CL 18:2_18:2_18:2_20:5

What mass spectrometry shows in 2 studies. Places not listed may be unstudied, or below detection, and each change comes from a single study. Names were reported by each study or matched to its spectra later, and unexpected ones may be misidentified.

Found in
brown adipose tissue (Mus musculus): 1 study
kidney (Mus musculus): 1 study
liver (Mus musculus): 1 study
small intestine (Mus musculus): 1 study
testis (Mus musculus): 1 study
heart (Mus musculus): 1 study

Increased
testis of 8-10 week old male C57BL/6J mice; Fads2 knockout vs wild type: 6.3x (n=3)

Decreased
hearts of mice; R92W-TnT mutant vs control: 2.7x (n=8)